**CHLRE_06g268750v5 Malic enzyme, Chlamydomonas reinhardtii**

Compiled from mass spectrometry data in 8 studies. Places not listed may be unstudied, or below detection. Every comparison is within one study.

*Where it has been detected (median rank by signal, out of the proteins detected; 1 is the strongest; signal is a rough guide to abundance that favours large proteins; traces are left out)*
* cultured cells  no. 950 of 3400 (7 studies, 780 to 1800)

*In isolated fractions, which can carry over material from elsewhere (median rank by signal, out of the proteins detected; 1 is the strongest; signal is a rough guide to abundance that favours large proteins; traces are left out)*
* cultured cells, mitochondria  no. 120 of 600 (1 study)

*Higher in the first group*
* Chlamydomonas reinhardtii CC-4349 cells grown photoautotrophically | very low CO2 (24 h) vs high CO2, in wild type | 1.5x (n=6)